GlcCer 18:1;O2/22:0

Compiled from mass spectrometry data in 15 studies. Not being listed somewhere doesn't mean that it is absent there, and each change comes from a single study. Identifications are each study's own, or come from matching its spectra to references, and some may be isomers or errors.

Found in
- cerebral cortex (Mus musculus)	3 studies
- basal ganglia (Mus musculus)	2 studies
- cerebellum (Mus musculus)	2 studies
- hippocampus (Mus musculus)	2 studies
- hypothalamus (Mus musculus)	2 studies
- medulla (Mus musculus)	2 studies
- midbrain (Mus musculus)	2 studies
- olfactory bulb (Mus musculus)	2 studies
- pons (Mus musculus)	2 studies
- thalamus (Mus musculus)	2 studies
- blood plasma (Canis lupus familiaris)	1 study
- fruit (Fragaria x ananassa)	1 study
- liver (Homo sapiens)	1 study
- blood plasma (Homo sapiens)	1 study
- urine (Homo sapiens)	1 study
- intestinal lumen (Homo sapiens)	1 study
- stool (Homo sapiens)	1 study
- blood serum (Homo sapiens)	1 study
- HAP1 cells (Homo sapiens)	1 study
- HEK293 cells (Homo sapiens)	1 study
- iPSC-derived microglia (Homo sapiens)	1 study
- fruit (Malus domestica)	1 study
- liver (Mus musculus)	1 study
- lung airways (Mus musculus)	1 study
- CD4+ T cells (Mus musculus)	1 study
- leaf (Ocimum basilicum)	1 study
- blood plasma (Rattus norvegicus)	1 study

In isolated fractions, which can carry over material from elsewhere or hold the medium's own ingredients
- corpus luteum, lipid droplets (Bos taurus)	1 study

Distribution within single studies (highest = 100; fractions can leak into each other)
- Mus musculus: medulla 100, pons 87, thalamus 66, cerebellum 65, down to olfactory bulb 35

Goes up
- prednisolone (3 days) vs before treatment — blood plasma of fasted adult Beagle dogs in the prednisolone study — 1.9x (n=8)
- GBA1 knockout vs wild type — human HEK293 cells — 1.7x (n=15)
- house dust mite sensitization vs saline, filtered air — microdissected lung airways of adult female BALB/c mice — 2.1x (n=8)

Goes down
- high-fat diet vs low-fat control diet, after meal — blood plasma of rats fed a high-fat diet vs blood plasma of rats fed a low-fat control diet — 2.1x (n=10)
- ATP13A2 knockout vs wild type, both untreated — human HAP1 cells — 2.1x (n=4)

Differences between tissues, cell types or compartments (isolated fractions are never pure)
- cerebellum vs cerebral cortex, both 16 weeks old — Mus musculus — 2.1x higher (n=16)